# DEK (DEK proto-onco), Equus caballus

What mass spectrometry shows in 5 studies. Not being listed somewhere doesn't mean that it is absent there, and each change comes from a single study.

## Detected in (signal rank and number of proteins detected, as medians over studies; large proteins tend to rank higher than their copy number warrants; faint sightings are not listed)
articular cartilage	no. 420 of 3000 (1 study)
superficial digital flexor tendon	no. 820 of 4600 (1 study)
common digital extensor tendon	no. 1100 of 3800 (1 study)
deep digital flexor tendon	no. 1200 of 3900 (1 study)
endometrium	no. 940 of 2000 (1 study)
myofibroblasts	no. 1700 of 3200 (1 study)
right atrium	no. 2400 of 4800 (1 study)
left ventricle	no. 2500 of 4500 (1 study)
right ventricle	no. 2500 of 4600 (1 study)
left atrium	no. 2600 of 4500 (1 study)